# AMDHD1 (Probable imidazolonepropionase) in Bos taurus

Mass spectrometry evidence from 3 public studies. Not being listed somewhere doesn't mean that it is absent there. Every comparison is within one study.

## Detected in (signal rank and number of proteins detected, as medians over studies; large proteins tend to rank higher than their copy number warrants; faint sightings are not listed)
liver  no. 250 of 720 (1 study)
kidney  no. 3100 of 5200 (1 study)

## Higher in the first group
heat inactivation after EV depletion vs no heat inactivation, in small extracellular vesicles isolated by ultracentrifugation from foetal bovine serum: 2.2-fold (n=3)
heat inactivation after EV depletion vs heat inactivation before EV depletion, in small extracellular vesicles isolated by ultracentrifugation from foetal bovine serum: 1.8-fold (n=3)